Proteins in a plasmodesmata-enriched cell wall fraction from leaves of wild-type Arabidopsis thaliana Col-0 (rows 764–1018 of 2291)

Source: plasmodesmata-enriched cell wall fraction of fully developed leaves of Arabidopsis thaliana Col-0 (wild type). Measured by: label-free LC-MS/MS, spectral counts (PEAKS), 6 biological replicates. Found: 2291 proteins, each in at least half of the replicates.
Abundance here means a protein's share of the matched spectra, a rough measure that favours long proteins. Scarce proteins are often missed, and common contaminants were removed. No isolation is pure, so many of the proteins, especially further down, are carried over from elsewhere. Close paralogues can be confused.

At1g56190 (Phosphoglycerate kinase 2, chloroplastic): 340 ppm, usual location: plastid and chloroplast; NMT2 (Phosphoethanolamine N-methyltransferase 2): 340 ppm, usual location: cytoplasm; DRT100 (DNA damage-repair/toleration protein DRT100): 340 ppm; At4g27585 (SPFH/Band 7/PHB domain-containing membrane-associated protein family): 340 ppm; RPS28A (Small ribosomal subunit protein eS28z/eS28y): 340 ppm; BXL5 (Probable beta-D-xylosidase 5): 340 ppm, usual location: secreted and extracellular space; HSP70-10 (Heat shock 70 kDa protein 10, mitochondrial): 340 ppm, usual location: mitochondrion; APXT (L-ascorbate peroxidase T, chloroplastic): 340 ppm, usual location: plastid and chloroplast; PHB2 (Prohibitin-2, mitochondrial): 330 ppm, usual location: mitochondrion; ndhM (NAD(P)H-quinone oxidoreductase subunit M, chloroplastic): 330 ppm, usual location: plastid and chloroplast.
ACO3 (Aconitate hydratase 3, mitochondrial): 330 ppm, usual location: mitochondrion and cytoplasm; TOC75-3 (Protein TOC75-3, chloroplastic): 330 ppm, usual location: plastid and chloroplast; At5g28740 (Tetratricopeptide repeat (TPR)-like superfamily protein): 330 ppm; VHA-C (V-type proton ATPase subunit C): 330 ppm, usual location: vacuole; EMB2360 (Glutathione reductase, chloroplastic): 330 ppm, usual location: plastid and chloroplast; petD (Cytochrome b6-f complex subunit 4): 330 ppm, usual location: plastid and chloroplast; RPL19C (Large ribosomal subunit protein eL19y): 330 ppm; APA1 (Aspartic proteinase A1): 330 ppm, usual location: vacuole; petB (Cytochrome b6): 330 ppm, usual location: plastid and chloroplast; PDLP5 (Plasmodesmata-located protein 5): 330 ppm, usual location: cell membrane and cell junction.
EXL2 (Protein EXORDIUM-like 2): 320 ppm, usual location: secreted and extracellular space; AOR (NADPH-dependent alkenal/one oxidoreductase, chloroplastic): 320 ppm, usual location: plastid and chloroplast; PAC1 (Proteasome subunit alpha type-4-A): 320 ppm, usual location: cytoplasm and nucleus; PREP1 (Presequence protease 1, chloroplastic/mitochondrial): 320 ppm, usual location: plastid and chloroplast; GAMMACAL1 (Gamma carbonic anhydrase-like 1, mitochondrial): 320 ppm, usual location: mitochondrion; At2g45640 (Histone deacetylase complex subunit SAP18): 320 ppm; RPL30B (Large ribosomal subunit protein eL30y): 320 ppm; GRF1 (14-3-3-like protein GF14 chi): 320 ppm, usual location: nucleus and cytoplasm; RPS10 (Small ribosomal subunit protein uS10c): 320 ppm, usual location: plastid and chloroplast; PAA1 (Proteasome subunit alpha type-6-A): 320 ppm, usual location: cytoplasm and nucleus.
At2g44640 (FUNCTIONS IN: molecular_function unknown): 320 ppm; At5g07830 (Heparanase-like protein 1): 320 ppm, usual location: lysosome and secreted; RPS10B (Small ribosomal subunit protein eS10y): 320 ppm, usual location: cytoplasm; NOP2A (25S rRNA (cytosine-C(5))-methyltransferase NOP2A): 320 ppm, usual location: nucleus and nucleolus; PAP13 (Probable plastid-lipid-associated protein 13, chloroplastic): 320 ppm, usual location: plastid and chloroplast; RH53 (DEAD-box ATP-dependent RNA helicase 53, mitochondrial): 320 ppm, usual location: mitochondrion; RPL32B (Large ribosomal subunit protein eL32y): 320 ppm; At4g09040 (RNA-binding (RRM/RBD/RNP motifs) family protein): 310 ppm; PHOT1 (Phototropin-1): 310 ppm, usual location: cell membrane and cytoplasm; ACA1 (Alpha carbonic anhydrase 1, chloroplastic): 310 ppm, usual location: plastid and chloroplast.
At2g30620 (Histone H1.2): 310 ppm, usual location: nucleus and chromosome; AT4G20440 (small nuclear ribonucleoprotein associated protein B): 310 ppm; OSCA3.1 (Hyperosmolality-gated Ca2+ permeable channel 3.1): 310 ppm, usual location: membrane; At4g24350 (Phosphorylase superfamily protein): 310 ppm; E1 ALPHA (Pyruvate dehydrogenase E1 component subunit alpha-1, mitochondrial): 310 ppm, usual location: mitochondrion; AGO1 (Protein argonaute 1): 310 ppm, usual location: cytoplasm; RER4 (Protein RETICULATA-RELATED 4, chloroplastic): 310 ppm, usual location: plastid and chloroplast; At5g14450 (GDSL esterase/lipase At5g14450): 310 ppm, usual location: secreted; At3g59780 (Rhodanese/Cell cycle control phosphatase superfamily protein): 310 ppm; NDPK3 (Nucleoside diphosphate kinase III, chloroplastic/mitochondrial): 310 ppm, usual location: plastid and chloroplast.
PRXQ (Peroxiredoxin Q, chloroplastic): 310 ppm, usual location: plastid and chloroplast; GAE6 (UDP-glucuronate 4-epimerase 6): 310 ppm, usual location: Golgi; AT1G01170 (Protein of unknown function (DUF1138)): 310 ppm; PTAC12 (Protein PLASTID TRANSCRIPTIONALLY ACTIVE 12, chloroplastic): 310 ppm, usual location: plastid and chloroplast; At4g11175 (Translation initiation factor IF-1, chloroplastic): 310 ppm, usual location: plastid and chloroplast; AHASS1 (Acetolactate synthase small subunit 1, chloroplastic): 300 ppm, usual location: plastid and chloroplast; AT5G37360.1 (unknown protein): 300 ppm; NRPB2 (DNA-directed RNA polymerase II subunit 2): 300 ppm, seen in 5 of 6, usual location: nucleus; At1g09640 (Probable elongation factor 1-gamma 1): 300 ppm; At3g05950 (Germin-like protein subfamily 1 member 7): 300 ppm, usual location: secreted and extracellular space.
RGGA (RGG repeats nuclear RNA binding protein A): 300 ppm, usual location: cytoplasm and perinuclear region; SBT5.6 (Subtilisin-like protease SBT5.6): 300 ppm, seen in 5 of 6, usual location: secreted; RH30 (DEAD-box ATP-dependent RNA helicase 30): 300 ppm, usual location: nucleus; EGY2 (Probable zinc metalloprotease EGY2, chloroplastic): 300 ppm, usual location: plastid and chloroplast; TIM (Triosephosphate isomerase, chloroplastic): 300 ppm, usual location: plastid and chloroplast; BRIX1-1 (Ribosome biogenesis protein BRX1 homolog 1): 300 ppm, usual location: nucleus and nucleolus; AT5G17710.1 (Co-chaperone GrpE family protein): 300 ppm; At5g05010 (Coatomer subunit delta): 300 ppm, usual location: cytoplasm and Golgi; LPA3 (Protein LPA3): 300 ppm, usual location: plastid and chloroplast; CP12-2 (Calvin cycle protein CP12-2, chloroplastic): 300 ppm, usual location: plastid and chloroplast.
At1g18060 (unknown protein): 300 ppm; PSB27-1 (Photosystem II repair protein PSB27-H1, chloroplastic): 300 ppm, usual location: plastid and chloroplast; At4g32610 (copper ion binding): 300 ppm; HIPP07 (Heavy metal-associated isoprenylated plant protein 7): 290 ppm; FMT (Clustered mitochondria protein): 290 ppm, usual location: cytoplasm; EXPA10 (Expansin-A10): 290 ppm, usual location: secreted and cell wall; U2AF65A (Splicing factor U2af large subunit A): 290 ppm, usual location: nucleus; AT5G19770.1 (tubulin alpha-3): 290 ppm; TRX3 (Thioredoxin H3): 290 ppm, usual location: cytoplasm; At2g37990 (Ribosome biogenesis regulatory protein homolog): 290 ppm, usual location: nucleus.
SNAP33 (SNAP25 homologous protein SNAP33): 290 ppm, usual location: membrane; ndhJ (NAD(P)H-quinone oxidoreductase subunit J, chloroplastic): 290 ppm, usual location: plastid and chloroplast; At3g02200 (Proteasome component (PCI) domain protein): 290 ppm; At3g48460 (GDSL esterase/lipase At3g48460): 290 ppm, usual location: secreted; At1g58270 (TRAF-like family protein): 290 ppm; AER (NADPH-dependent oxidoreductase 2-alkenal reductase): 290 ppm, usual location: cytoplasm and nucleus; PER42 (Peroxidase 42): 290 ppm, usual location: secreted; At5g10770 (Aspartyl protease family protein At5g10770): 290 ppm, usual location: cell membrane; RPS20A (Small ribosomal subunit protein uS10z/uS10x): 290 ppm; RPL6C/RPL6B (Large ribosomal subunit protein eL6x): 290 ppm.
ARP7 (Actin-related protein 7): 290 ppm, usual location: nucleus and cytoplasm; RPS10A (Small ribosomal subunit protein eS10z): 290 ppm, usual location: cytoplasm; AT4G26650 (RNA-binding (RRM/RBD/RNP motifs) family protein): 290 ppm; RPS3C (Small ribosomal subunit protein uS3x): 290 ppm; GSTF2 (Glutathione S-transferase F2): 290 ppm, usual location: cytoplasm and cytosol; AT3G07810 (RNA-binding (RRM/RBD/RNP motifs) family protein): 290 ppm; U2A' (U2 small nuclear ribonucleoprotein A'): 290 ppm, usual location: nucleus; RPL18 (Large ribosomal subunit protein uL18c): 290 ppm, usual location: plastid and chloroplast; At3g20670 (Probable histone H2A.2): 290 ppm, usual location: nucleus and chromosome; VTE3 (2-methyl-6-phytyl-1,4-hydroquinone methyltransferase, chloroplastic): 290 ppm, usual location: plastid and chloroplast.
CAO (Signal recognition particle 43 kDa protein, chloroplastic): 290 ppm, usual location: plastid and chloroplast; CLPP6 (ATP-dependent Clp protease proteolytic subunit 6, chloroplastic): 290 ppm, usual location: plastid and chloroplast; FLR1 (Leucine-rich repeat protein FLOR 1): 290 ppm, usual location: cytoplasm and nucleus; WIN1 (Acetylornithine aminotransferase, chloroplastic/mitochondrial): 280 ppm, usual location: plastid and chloroplast; AT3G04260.1 (plastid transcriptionally active 3): 280 ppm; HIPP34 (Heavy metal-associated isoprenylated plant protein 34): 280 ppm; RTNLB1 (Reticulon-like protein B1): 280 ppm, usual location: endoplasmic reticulum and cell membrane; At4g15770 (RNA binding): 280 ppm; EMB3003 (Dihydrolipoyllysine-residue acetyltransferase component 5 of pyruvate dehydrogenase complex, chloroplastic): 280 ppm, usual location: plastid and chloroplast; HEME2 (Uroporphyrinogen decarboxylase 2, chloroplastic): 280 ppm, usual location: plastid and chloroplast.
DIR6 (Dirigent protein 6): 280 ppm, usual location: secreted and extracellular space; ndhS (NAD(P)H-quinone oxidoreductase subunit S, chloroplastic): 280 ppm, usual location: plastid and chloroplast; SYT1 (Synaptotagmin-1): 280 ppm, usual location: cell membrane and endosome membrane; PER30 (Peroxidase 30): 280 ppm, usual location: secreted; AT2G25670 (BEST Arabidopsis thaliana protein match is: copper ion binding (TAIR:AT4G32610.1)): 280 ppm; METK4 (S-adenosylmethionine synthase 4): 280 ppm, usual location: cytoplasm; SMD3B (Small nuclear ribonucleoprotein SmD3b): 280 ppm, usual location: cytoplasm and cytosol; MEE23 (Monolignol oxidoreductase AtBBE-like 15): 280 ppm, usual location: secreted and cell wall; RPN2 (Dolichyl-diphosphooligosaccharide--protein glycosyltransferase subunit 2): 280 ppm, usual location: endoplasmic reticulum; At1g68590 (Small ribosomal subunit protein cS23z): 280 ppm, usual location: plastid and chloroplast.
PNSL2 (Photosynthetic NDH subunit of lumenal location 2, chloroplastic): 280 ppm, usual location: plastid and chloroplast; PGMP (Phosphoglucomutase, chloroplastic): 280 ppm, usual location: plastid and chloroplast; PURA (Adenylosuccinate synthetase, chloroplastic): 280 ppm, usual location: plastid and chloroplast; IF3-4 (Translation initiation factor IF3-4, chloroplastic): 270 ppm, usual location: plastid and chloroplast; APUM24 (Pumilio homolog 24): 270 ppm, usual location: nucleus and nucleolus; SWO1 (Protein SWOLLEN 1): 270 ppm, usual location: nucleus; AT4G16450.1 (unknown protein): 270 ppm; rpl20 (Large ribosomal subunit protein bL20c): 270 ppm, usual location: plastid and chloroplast; EMB1467 (NADH dehydrogenase [ubiquinone] iron-sulfur protein 1, mitochondrial): 270 ppm, usual location: mitochondrion; XYN3 (Endo-1,4-beta-xylanase 3): 270 ppm.
At1g06760 (Histone H1.1): 270 ppm, usual location: nucleus and chromosome; NIR1 (Ferredoxin--nitrite reductase, chloroplastic): 270 ppm, usual location: plastid and chloroplast; HIR1 (Hypersensitive-induced response protein 1): 270 ppm, usual location: cell membrane; PAP2 (Probable plastid-lipid-associated protein 2, chloroplastic): 270 ppm, usual location: plastid and chloroplast; ACLB-1 (ATP-citrate synthase beta chain protein 1): 270 ppm, usual location: cytoplasm and cytosol; CNX1 (Calnexin homolog 1): 270 ppm, usual location: endoplasmic reticulum; At1g60590 (Pectin lyase-like superfamily protein): 270 ppm; UGD2 (UDP-glucose 6-dehydrogenase 2): 270 ppm, seen in 5 of 6; RGP1 (UDP-arabinopyranose mutase 1): 270 ppm, usual location: cytoplasm and cytosol; At2g20490 (H/ACA ribonucleoprotein complex subunit 3-like protein): 270 ppm, usual location: nucleus and nucleolus.
PIP1.4 (Probable aquaporin PIP1-4): 270 ppm, usual location: cell membrane; At1g17620 (Late embryogenesis abundant (LEA) hydroxyproline-rich glycoprotein family): 270 ppm; At3g16530 (Lectin-like protein At3g16530): 270 ppm, usual location: secreted and extracellular space; PSBP1 (Oxygen-evolving enhancer protein 2-1, chloroplastic): 270 ppm, usual location: plastid and chloroplast; EIF4B2 (Eukaryotic translation initiation factor 4B2): 270 ppm, usual location: nucleus; RH7 (DEAD-box ATP-dependent RNA helicase 7): 270 ppm, usual location: nucleus; RPL28 (Large ribosomal subunit protein bL28c): 270 ppm, usual location: plastid and chloroplast; At1g02335 (Germin-like protein subfamily 2 member 2): 260 ppm, usual location: secreted and extracellular space; AT3G11400 (eukaryotic translation initiation factor 3G1): 260 ppm; VHA-a3 (V-type proton ATPase subunit a3): 260 ppm, usual location: vacuole.
RH42 (DEAD-box ATP-dependent RNA helicase 42): 260 ppm, seen in 5 of 6, usual location: nucleus; CYC1-1 (Cytochrome c1 1, heme protein, mitochondrial): 260 ppm, usual location: mitochondrion; At5g08650 (Translation factor GUF1 homolog, chloroplastic): 260 ppm, usual location: plastid and chloroplast; MTHFR2 (Methylenetetrahydrofolate reductase (NADH) 2): 260 ppm; PBL19 (Probable serine/threonine-protein kinase PBL19): 260 ppm, usual location: cell membrane; PES (Pescadillo homolog): 260 ppm, usual location: nucleus and nucleolus; DXR (1-deoxy-D-xylulose 5-phosphate reductoisomerase, chloroplastic): 260 ppm, usual location: plastid and chloroplast; GWD3 (Phosphoglucan, water dikinase, chloroplastic): 260 ppm, seen in 5 of 6, usual location: plastid and chloroplast; At3g06530 (Uncharacterized protein At3g06530): 260 ppm, usual location: nucleus and nucleolus; At2g40290 (Eukaryotic translation initiation factor 2 subunit alpha homolog): 260 ppm.
PTAC6 (PLASTID TRANSCRIPTIONALLY ACTIVE protein 6, chloroplastic): 260 ppm, usual location: plastid and chloroplast; IQD2 (Protein IQ-DOMAIN 2): 260 ppm, usual location: nucleus and cytoplasm; GLP10 (Germin-like protein subfamily 2 member 4): 260 ppm, usual location: secreted and extracellular space; RPL8C (Large ribosomal subunit protein uL2x): 260 ppm; At2g33210 (Chaperonin CPN60-like 1, mitochondrial): 260 ppm, usual location: mitochondrion; GCN2 (eIF-2-alpha kinase GCN2): 260 ppm, usual location: cytoplasm; RPS12A (Small ribosomal subunit protein eS12z): 260 ppm; TIF3I1 (Eukaryotic translation initiation factor 3 subunit I): 260 ppm, usual location: cytoplasm; RH26 (DEAD-box ATP-dependent RNA helicase 26): 260 ppm; At1g23190 (Probable phosphoglucomutase, cytoplasmic 1): 260 ppm, usual location: cytoplasm.
RPL26B (Large ribosomal subunit protein uL24y): 260 ppm; TIC40 (Protein TIC 40, chloroplastic): 260 ppm, usual location: plastid and chloroplast; ASP2 (Aspartate aminotransferase, cytoplasmic isozyme 1): 260 ppm, usual location: cytoplasm; DBP (Remorin): 260 ppm; RPS2A/RPS2B (Small ribosomal subunit protein uS5z): 260 ppm; PBC1 (Proteasome subunit beta type-3-A): 250 ppm, usual location: cytoplasm and nucleus; ARP4 (Actin-related protein 4): 250 ppm, usual location: nucleus and cytoplasm; IBR3 (Probable acyl-CoA dehydrogenase IBR3): 250 ppm, seen in 5 of 6, usual location: peroxisome; CITRX (Thioredoxin-like protein CITRX, chloroplastic): 250 ppm, usual location: plastid and chloroplast; At5g11770 (NADH dehydrogenase [ubiquinone] iron-sulfur protein 7, mitochondrial): 250 ppm, usual location: mitochondrion.
At4g26870 (Aspartate--tRNA ligase 1, cytoplasmic): 250 ppm, usual location: cytoplasm and cytosol; AIR12 (Auxin-induced in root cultures protein 12): 250 ppm, usual location: cell membrane; GSTU5 (Glutathione S-transferase U5): 250 ppm, usual location: cytoplasm and cytosol; LEC (Lectin-like protein LEC): 250 ppm, usual location: secreted and extracellular space; UGP2 (UTP--glucose-1-phosphate uridylyltransferase 2): 250 ppm, usual location: cytoplasm; CFIS2 (Pre-mRNA cleavage factor Im 25 kDa subunit 2): 250 ppm, usual location: nucleus; CURT1B (Protein CURVATURE THYLAKOID 1B, chloroplastic): 250 ppm, usual location: plastid and chloroplast; OEP24B (Outer envelope pore protein 24B, chloroplastic): 250 ppm, usual location: plastid and etioplast membrane; At1g60870 (maternal effect embryo arrest 9): 250 ppm; At3g61260 (Uncharacterized protein At3g61260): 250 ppm, usual location: cell membrane.
PDIL1-1 (Protein disulfide isomerase-like 1-1): 250 ppm, usual location: endoplasmic reticulum and vacuole; PGK3 (Phosphoglycerate kinase 3, cytosolic): 250 ppm, usual location: cytoplasm; DIM (Delta(24)-sterol reductase): 250 ppm, usual location: microsome membrane; TPT (Triose phosphate/phosphate translocator TPT, chloroplastic): 250 ppm, usual location: plastid and chloroplast; TIC22 (Protein TIC 22, chloroplastic): 250 ppm, usual location: plastid and chloroplast; AT1G03220.1 (Eukaryotic aspartyl protease family protein): 250 ppm; ASNAP2 (Alpha-soluble NSF attachment protein 2): 250 ppm, usual location: membrane; At2g26340 (unknown protein): 250 ppm; At2g33410 (RNA-binding (RRM/RBD/RNP motifs) family protein): 250 ppm; RPL28A (Large ribosomal subunit protein eL28z): 250 ppm, usual location: cytoplasm and nucleus.
At3g12260 (NADH dehydrogenase [ubiquinone] 1 alpha subcomplex subunit 6): 240 ppm, usual location: mitochondrion; At3g11930 (Adenine nucleotide alpha hydrolases-like superfamily protein): 240 ppm; RABB1C (Ras-related protein RABB1c): 240 ppm, usual location: cell membrane; At5g20600 (FUNCTIONS IN: molecular_function unknown): 240 ppm; NUP98A (Nuclear pore complex protein NUP98A): 240 ppm, usual location: nucleus and nuclear pore complex; EXPA4 (Expansin-A4): 240 ppm, usual location: secreted and cell wall; At4g02530 (Thylakoid lumenal 16.5 kDa protein, chloroplastic): 240 ppm, usual location: plastid and chloroplast; At1g80930 (MIF4G domain-containing protein / MA3 domain-containing protein): 240 ppm; ACR12 (ACT domain-containing protein ACR12): 240 ppm, usual location: plastid and chloroplast; PXG3 (Probable peroxygenase 3): 240 ppm, usual location: microsome membrane and plastid.
SCPL48 (Serine carboxypeptidase-like 48): 240 ppm, seen in 5 of 6, usual location: secreted; XRN2 (5'-3' exoribonuclease 2): 240 ppm, usual location: nucleus; XCP2 (Cysteine protease XCP2): 240 ppm, usual location: vacuole and cell membrane; AVP1 (Pyrophosphate-energized vacuolar membrane proton pump 1): 240 ppm, usual location: vacuole and endosome membrane; AT5G50310.1 (Galactose oxidase/kelch repeat superfamily protein): 240 ppm; WHY1 (Single-stranded DNA-binding protein WHY1, chloroplastic): 240 ppm, usual location: plastid and chloroplast; RPP2D (Large ribosomal subunit protein P2w): 240 ppm; YMF19 (ATP synthase protein YMF19): 240 ppm, usual location: mitochondrion; SAR1B/SAR1A (Small COPII coat GTPase SAR1B): 240 ppm, usual location: endoplasmic reticulum and Golgi; TIP1-2 (Aquaporin TIP1-2): 240 ppm, usual location: vacuole.
PIP2-2 (Aquaporin PIP2-2): 240 ppm, usual location: cell membrane; MPH1 (Protein MAINTENANCE OF PSII UNDER HIGH LIGHT 1): 240 ppm, usual location: plastid and chloroplast; RPS30A (Small ribosomal subunit protein eS30z/eS30y/eS30x): 240 ppm; At1g13930 (Nodulin-related protein 2): 240 ppm; At2g44050 (6,7-dimethyl-8-ribityllumazine synthase, chloroplastic): 240 ppm, usual location: plastid and chloroplast; At3g12345 (unknown protein): 240 ppm; TIF3F1 (Eukaryotic translation initiation factor 3 subunit F): 240 ppm, seen in 5 of 6, usual location: cytoplasm; RBM25 (RNA-binding motif protein 25): 240 ppm, seen in 5 of 6, usual location: nucleus; CSP2 (Cold shock protein 2): 240 ppm, usual location: cytoplasm and nucleus; PDF1B (Peptide deformylase 1B, chloroplastic/mitochondrial): 230 ppm, usual location: plastid and chloroplast.
TIC110 (Protein TIC110, chloroplastic): 230 ppm, usual location: plastid and chloroplast; AT1G67350 (unknown protein): 230 ppm; SDN3 (Small RNA degrading nuclease 3): 230 ppm, seen in 5 of 6, usual location: nucleus; PPA2 (Soluble inorganic pyrophosphatase 2): 230 ppm, seen in 5 of 6, usual location: cytoplasm; STN7 (Serine/threonine-protein kinase STN7, chloroplastic): 230 ppm, usual location: plastid and chloroplast; At5g13140 (Pollen Ole e 1 allergen and extensin family protein): 230 ppm; ASN2 (Asparagine synthetase [glutamine-hydrolyzing] 2): 230 ppm; ERDJ3B (DnaJ protein ERDJ3B): 230 ppm, usual location: endoplasmic reticulum; AATP1 (ADP,ATP carrier protein 1, chloroplastic): 230 ppm, usual location: plastid and chloroplast; CRD1 (Magnesium-protoporphyrin IX monomethyl ester [oxidative] cyclase, chloroplastic): 230 ppm, usual location: plastid and chloroplast.
AT3G61870 (unknown protein): 230 ppm; IF3-2 (Translation initiation factor IF3-2, chloroplastic): 230 ppm, usual location: plastid and chloroplast; At2g34040 (Apoptosis inhibitory protein 5 (API5)): 230 ppm, seen in 5 of 6; CJD1 (Protein CHLOROPLAST J-LIKE DOMAIN 1, chloroplastic): 230 ppm, usual location: plastid and chloroplast; DMP2 (Protein DMP2): 230 ppm, usual location: endoplasmic reticulum and vacuole; At3g07030 (Alba DNA/RNA-binding protein): 230 ppm; PAP9 (Probable plastid-lipid-associated protein 9, chloroplastic): 230 ppm, usual location: plastid and chloroplast; RLP51 (Receptor-like protein 51): 230 ppm, usual location: cell membrane; FLA18 (Fasciclin-like arabinogalactan protein 18): 230 ppm, usual location: secreted; ALDH11A3 (NADP-dependent glyceraldehyde-3-phosphate dehydrogenase): 230 ppm, usual location: cytoplasm.
At4g31480 (Coatomer subunit beta-1): 230 ppm, usual location: cytoplasm and Golgi; AT1G78040 (Pollen Ole e 1 allergen and extensin family protein): 230 ppm; CARA (Carbamoyl phosphate synthase small chain, chloroplastic): 220 ppm, seen in 5 of 6, usual location: plastid and chloroplast; TUBB7 (Tubulin beta-7 chain): 220 ppm, usual location: cytoplasm and cytoskeleton; PGIP1 (Polygalacturonase inhibitor 1): 220 ppm, seen in 5 of 6, usual location: secreted and cell wall.